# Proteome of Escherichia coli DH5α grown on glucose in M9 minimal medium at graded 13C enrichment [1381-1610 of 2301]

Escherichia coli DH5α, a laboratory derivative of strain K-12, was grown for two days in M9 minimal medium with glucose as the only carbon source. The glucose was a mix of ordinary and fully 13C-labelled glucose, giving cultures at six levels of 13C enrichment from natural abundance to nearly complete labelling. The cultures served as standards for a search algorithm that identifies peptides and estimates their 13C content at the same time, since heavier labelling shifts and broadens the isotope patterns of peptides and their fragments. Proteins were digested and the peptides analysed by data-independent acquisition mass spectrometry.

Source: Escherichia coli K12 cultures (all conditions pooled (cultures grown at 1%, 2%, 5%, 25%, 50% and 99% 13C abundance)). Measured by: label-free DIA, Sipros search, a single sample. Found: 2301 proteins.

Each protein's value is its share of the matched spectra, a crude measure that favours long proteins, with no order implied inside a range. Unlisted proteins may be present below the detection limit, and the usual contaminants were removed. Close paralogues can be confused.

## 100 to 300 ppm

| Gene | Accession | Protein |
| --- | --- | --- |
| adhP | P39451 | Alcohol dehydrogenase, propanol-preferring |
| alsA | P32721 | D-allose import ATP-binding protein AlsA |
| aroP | P15993 | Aromatic amino acid transport protein AroP |
| baeS | P30847 | Signal transduction histidine-protein kinase BaeS |
| bioD2 | P0A6E9 | ATP-dependent dethiobiotin synthetase BioD 2 |
| clcA | P37019 | H(+)/Cl(-) exchange transporter ClcA |
| clsC | P75919 | Cardiolipin synthase C |
| coaA | P0A6I3 | Pantothenate kinase |
| coaE | P0A6I9 | Dephospho-CoA kinase |
| creA | P0AE91 | Protein CreA |
| cvrA | P76007 | K(+)/H(+) antiporter NhaP2 |
| dapF | P0A6K1 | Diaminopimelate epimerase |
| dedD | P09549 | Cell division protein DedD |
| djlA | P31680 | Co-chaperone protein DjlA |
| dkgB | P30863 | Methylglyoxal reductase DkgB |
| dnaT | P0A8J2 | Replication restart protein DnaT |
| dppF | P37313 | Dipeptide transport ATP-binding protein DppF |
| dsbD | P36655 | Thiol:disulfide interchange protein DsbD |
| dusB | P0ABT5 | tRNA-dihydrouridine synthase B |
| ebgR | P06846 | HTH-type transcriptional regulator EbgR |
| evgA | P0ACZ4 | DNA-binding transcriptional activator EvgA |
| fadE | Q47146 | Acyl-coenzyme A dehydrogenase |
| fdx | P0A9R4 | 2Fe-2S ferredoxin |
| fetA | P77279 | Probable iron export ATP-binding protein FetA |
| fldB | P0ABY4 | Flavodoxin 2 |
| ftnA | P0A998 | Bacterial non-heme ferritin |
| ftsI | P0AD68 | Peptidoglycan D,D-transpeptidase FtsI |
| garR | P0ABQ2 | 2-hydroxy-3-oxopropionate reductase |
| ggaR | P0ACM5 | HTH-type transcriptional regulator GgaR |
| ghxP | P0AF52 | Guanine/hypoxanthine permease GhxP |
| glnK | P0AC55 | Nitrogen regulatory protein GlnK |
| hcxA | P45579 | Hydroxycarboxylate dehydrogenase A |
| hemW | P52062 | Heme chaperone HemW |
| hscB | P0A6L9 | Co-chaperone protein HscB |
| hslJ | P52644 | Heat shock protein HslJ |
| htpX | P23894 | Protease HtpX |
| hycE | P16431 | Formate hydrogenlyase subunit 5 |
| iclR | P16528 | Transcriptional repressor IclR |
| ispA | P22939 | Farnesyl diphosphate synthase |
| kup | P63183 | Low affinity potassium transport system protein Kup |
| lplA | P32099 | Lipoate-protein ligase A |
| lpxM | P24205 | Lipid A biosynthesis myristoyltransferase |
| mak | P23917 | Fructokinase |
| malK | P68187 | Maltose/maltodextrin import ATP-binding protein MalK |
| mdoB | P39401 | Phosphoglycerol transferase I |
| modC | P09833 | Molybdenum import ATP-binding protein ModC |
| mtfA | P76346 | Mlc titration factor A |
| murQ | P76535 | N-acetylmuramic acid 6-phosphate etherase |
| narP | P31802 | Nitrate/nitrite response regulator protein NarP |
| narX | P0AFA2 | Nitrate/nitrite sensor protein NarX |
| nfrA | P31600 | Bacteriophage adsorption protein A |
| nhaR | P0A9G2 | Transcriptional activator protein NhaR |
| nlpE | P40710 | Lipoprotein NlpE |
| nudC | P32664 | NAD-capped RNA hydrolase NudC |
| nuoH | P0AFD4 | NADH-quinone oxidoreductase subunit H |
| nuoL | P33607 | NADH-quinone oxidoreductase subunit L |
| nupC | P0AFF2 | Nucleoside permease NupC |
| pabC | P28305 | Aminodeoxychorismate lyase |
| phoB | P0AFJ5 | Phosphate regulon transcriptional regulatory protein PhoB |
| pldB | P07000 | Lysophospholipase L2 |
| pqqL | P31828 | Probable zinc protease PqqL |
| pyrI | P0A7F3 | Aspartate carbamoyltransferase regulatory chain |
| rbfA | P0A7G2 | 30S ribosome-binding factor |
| recD | P04993 | RecBCD enzyme subunit RecD |
| rfaH | P0AFW0 | Transcription antitermination protein RfaH |
| rihA | P41409 | Pyrimidine-specific ribonucleoside hydrolase RihA |
| rlmD | P55135 | 23S rRNA (uracil(1939)-C(5))-methyltransferase RlmD |
| rraB | P0AF90 | Regulator of ribonuclease activity B |
| sapD | P0AAH4 | Putrescine export system ATP-binding protein SapD |
| sapF | P0AAH8 | Putrescine export system ATP-binding protein SapF |
| smpB | P0A832 | SsrA-binding protein |
| sra | P68191 | Stationary-phase-induced ribosome-associated protein |
| tdk | P23331 | Thymidine kinase |
| tesA | P0ADA1 | Thioesterase 1/protease 1/lysophospholipase L1 |
| tsaB | P76256 | tRNA threonylcarbamoyladenosine biosynthesis protein TsaB |
| uidR | P0ACT6 | HTH-type transcriptional regulator UidR |
| waaG | P25740 | Lipopolysaccharide glucosyltransferase WaaG |
| yaeR | P52096 | Uncharacterized protein YaeR |
| yafC | P30864 | Uncharacterized HTH-type transcriptional regulator YafC |
| ybbA | P0A9T8 | Uncharacterized ABC transporter ATP-binding protein YbbA |
| ybgA | P24252 | Uncharacterized protein YbgA |
| ybjL | P60869 | Putative transport protein YbjL |
| yeaY | P0AA91 | Uncharacterized lipoprotein YeaY |
| yegD | P36928 | Uncharacterized chaperone protein YegD |
| yejF | P33916 | Uncharacterized ABC transporter ATP-binding protein YejF |
| yfgD | P76569 | Uncharacterized protein YfgD |
| yfjD | P37908 | UPF0053 inner membrane protein YfjD |
| ygiN | P0ADU2 | Probable quinol monooxygenase YgiN |
| yjdN | P16681 | Protein YjdN |
| ynjB | P76223 | Protein YnjB |
| yoaE | P0AEC0 | UPF0053 inner membrane protein YoaE |
| ypfH | P76561 | Esterase YpfH |
| yqjI | P64588 | Transcriptional regulator YqjI |
| yrfF | P45800 | Putative membrane protein IgaA homolog |

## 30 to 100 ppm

| Gene name | Accession | Description |
| --- | --- | --- |
| allE | P75713 | (S)-ureidoglycine aminohydrolase |
| ampC | P00811 | Beta-lactamase |
| ansB | P00805 | L-asparaginase 2 |
| argR | P0A6D0 | Arginine repressor |
| atpE | P68699 | ATP synthase subunit c |
| bcsG | P37659 | Cellulose biosynthesis protein BcsG |
| bioH | P13001 | Pimeloyl-[acyl-carrier protein] methyl ester esterase |
| btuR | P0A9H5 | Corrinoid adenosyltransferase |
| chaB | P0AE63 | Putative cation transport regulator ChaB |
| coaD | P0A6I6 | Phosphopantetheine adenylyltransferase |
| cohE | P75974 | Prophage repressor CohE |
| csqR | P32144 | HTH-type transcriptional repressor CsqR |
| cydB | P0ABK2 | Cytochrome bd-I ubiquinol oxidase subunit 2 |
| dgcJ | P76237 | Probable diguanylate cyclase DgcJ |
| dgoR | P31460 | Galactonate operon transcriptional repressor |
| dnaC | P0AEF0 | Replicative helicase loader DnaC |
| dosC | P0AA89 | Diguanylate cyclase DosC |
| dsbG | P77202 | Thiol:disulfide interchange protein DsbG |
| envZ | P0AEJ4 | Sensor histidine kinase EnvZ |
| epmA | P0A8N7 | Elongation factor P--(R)-beta-lysine ligase |
| exuR | P0ACL2 | Exu regulon transcriptional regulator |
| fkpB | P0AEM0 | FKBP-type 16 kDa peptidyl-prolyl cis-trans isomerase |
| focA | P0AC23 | Formate channel FocA |
| folA | P0ABQ4 | Dihydrofolate reductase |
| frmB | P51025 | S-formylglutathione hydrolase FrmB |
| frmR | P0AAP3 | Transcriptional repressor FrmR |
| fsaA | P78055 | Fructose-6-phosphate aldolase 1 |
| galR | P03024 | HTH-type transcriptional regulator GalR |
| glcG | P0AEQ1 | Protein GlcG |
| gltL | P0AAG3 | Glutamate/aspartate import ATP-binding protein GltL |
| greB | P30128 | Transcription elongation factor GreB |
| hdeD | P0AET5 | Protein HdeD |
| hdfR | P0A8R9 | HTH-type transcriptional regulator HdfR |
| hemF | P36553 | Oxygen-dependent coproporphyrinogen-III oxidase |
| hemH | P23871 | Ferrochelatase |
| htrL | P25666 | Protein HtrL |
| ibpA | P0C054 | Small heat shock protein IbpA |
| kdpE | P21866 | KDP operon transcriptional regulatory protein KdpE |
| lhr | P30015 | Lhr helicase/uracil glycosylase |
| livM | P22729 | High-affinity branched-chain amino acid transport system permease protein LivM |
| lolE | P75958 | Lipoprotein-releasing system transmembrane protein LolE |
| lptF | P0AF98 | Lipopolysaccharide export system permease protein LptF |
| lysP | P25737 | Lysine-specific permease LysP |
| macB | P75831 | Macrolide export ATP-binding/permease protein MacB |
| mdtA | P76397 | Multidrug resistance protein MdtA |
| metI | P31547 | D-methionine transport system permease protein MetI |
| mhpE | P51020 | 4-hydroxy-2-oxovalerate aldolase |
| mlaA | P76506 | Intermembrane phospholipid transport system lipoprotein MlaA |
| mlaB | P64602 | Intermembrane phospholipid transport system binding protein MlaB |
| mltA | P0A935 | Membrane-bound lytic murein transglycosylase A |
| mltC | P0C066 | Membrane-bound lytic murein transglycosylase C |
| nagK | P75959 | N-acetyl-D-glucosamine kinase |
| nrdI | P0A772 | Protein NrdI |
| nudK | P37128 | GDP-mannose pyrophosphatase |
| nudL | P43337 | Uncharacterized Nudix hydrolase NudL |
| ompW | P0A915 | Outer membrane protein W |
| paeA | P0AE45 | Polyamine export protein |
| pdeA | P23842 | Probable cyclic di-GMP phosphodiesterase PdeA |
| pdhR | P0ACL9 | Pyruvate dehydrogenase complex repressor |
| pgpC | P0AD42 | Phosphatidylglycerophosphatase C |
| plsC | P26647 | 1-acyl-sn-glycerol-3-phosphate acyltransferase |
| pmrD | P37590 | Signal transduction protein PmrD |
| polB | P21189 | DNA polymerase II |
| proXp-y | P64483 | Multifunctional Ser/Thr-tRNA deacylase ProXp-y |
| pspF | P37344 | Psp operon transcriptional activator |
| putP | P07117 | Sodium/proline symporter |
| rcnB | P64534 | Nickel/cobalt homeostasis protein RcnB |
| rdsA | P37631 | Ribosomal RNA dihydrouridine synthase |
| recC | P07648 | RecBCD enzyme subunit RecC |
| rihC | P22564 | Non-specific ribonucleoside hydrolase RihC |
| rlmA | P36999 | 23S rRNA (guanine(745)-N(1))-methyltransferase |
| rlmE | P0C0R7 | Ribosomal RNA large subunit methyltransferase E |
| rlmH | P0A8I8 | Ribosomal RNA large subunit methyltransferase H |
| rlpA | P10100 | Endolytic peptidoglycan transglycosylase RlpA |
| rluE | P75966 | Ribosomal large subunit pseudouridine synthase E |
| rnhA | P0A7Y4 | Ribonuclease HI |
| rof | P0AFW8 | Protein rof |
| rpmG | P0A7N9 | Large ribosomal subunit protein bL33 |
| rsmA | P06992 | Ribosomal RNA small subunit methyltransferase A |
| rsmD | P0ADX9 | Ribosomal RNA small subunit methyltransferase D |
| rssB | P0AEV1 | Regulator of RpoS |
| rsxC | P77611 | Ion-translocating oxidoreductase complex subunit C |
| rsxG | P77285 | Ion-translocating oxidoreductase complex subunit G |
| sbmC | P33012 | DNA gyrase inhibitor |
| sixA | P76502 | Phosphohistidine phosphatase SixA |
| tatB | P69425 | Sec-independent protein translocase protein TatB |
| tcdA | Q46927 | tRNA threonylcarbamoyladenosine dehydratase |
| tcyL | P0AFT2 | L-cystine transport system permease protein TcyL |
| tolQ | P0ABU9 | Tol-Pal system protein TolQ |
| topB | P14294 | DNA topoisomerase 3 |
| trpR | P0A881 | Trp operon repressor |
| truA | P07649 | tRNA pseudouridine synthase A |
| ttcA | P76055 | tRNA-cytidine(32) 2-sulfurtransferase |
| ubiX | P0AG03 | Flavin prenyltransferase UbiX |
| ucpA | P37440 | Oxidoreductase UcpA |
| ugpQ | P10908 | Glycerophosphodiester phosphodiesterase, cytoplasmic |
| ulaR | P0A9W0 | HTH-type transcriptional regulator UlaR |
| waaB | P27127 | Lipopolysaccharide 1,6-galactosyltransferase |
| wbbJ | P37750 | Putative lipopolysaccharide biosynthesis O-acetyl transferase WbbJ |
| yafD | P0A8U2 | UPF0294 protein YafD |
| ybbP | P77504 | Uncharacterized ABC transporter permease YbbP |
| ybhA | P21829 | Pyridoxal phosphate phosphatase YbhA |
| ybhB | P12994 | UPF0098 protein YbhB |
| ybhK | P75767 | Putative gluconeogenesis factor |
| ybjI | P75809 | 5-amino-6-(5-phospho-D-ribitylamino)uracil phosphatase YbjI |
| ybjQ | P0A8C1 | UPF0145 protein YbjQ |
| yciA | P0A8Z0 | Acyl-CoA thioester hydrolase YciA |
| yciN | P0AB61 | Protein YciN |
| ycjF | P0A8R7 | UPF0283 membrane protein YcjF |
| ydcI | P77171 | Uncharacterized HTH-type transcriptional regulator YdcI |
| ydeJ | P31131 | Protein YdeJ |
| ydjF | P77721 | Uncharacterized HTH-type transcriptional regulator YdjF |
| yebF | P33219 | Protein YebF |
| yedI | P46125 | Inner membrane protein YedI |
| yeiE | P0ACR4 | Uncharacterized HTH-type transcriptional regulator YeiE |
| yejA | P33913 | Uncharacterized protein YejA |
| yfcE | P67095 | Phosphodiesterase YfcE |
| yfcG | P77526 | Disulfide-bond oxidoreductase YfcG |
| yfcZ | P0AD33 | UPF0381 protein YfcZ |
| yfeY | P76537 | Uncharacterized protein YfeY |
| yggN | P0ADS9 | Uncharacterized protein YggN |
| ygiB | P0ADT2 | UPF0441 protein YgiB |
| yhbY | P0AGK4 | RNA-binding protein YhbY |
| yhdE | P25536 | dTTP/UTP pyrophosphatase |
| yhfK | P45537 | Uncharacterized protein YhfK |
| yhhM | P37615 | Uncharacterized protein YhhM |
| yibQ | P37691 | Uncharacterized protein YibQ |
| yieP | P31475 | Uncharacterized HTH-type transcriptional regulator YieP |
| yjjX | P39411 | Inosine/xanthosine triphosphatase |
| ylaC | P0AAS0 | Inner membrane protein YlaC |
| ypdB | P0AE39 | Transcriptional regulatory protein YpdB |
| ypfG | P76559 | Uncharacterized protein YpfG |
| ytfB | P39310 | Cell division protein YtfB |
| zapB | P0AF36 | Cell division protein ZapB |
| zntA | P37617 | Zinc/cadmium/lead-transporting P-type ATPase |
| zntB | P64423 | Zinc transport protein ZntB |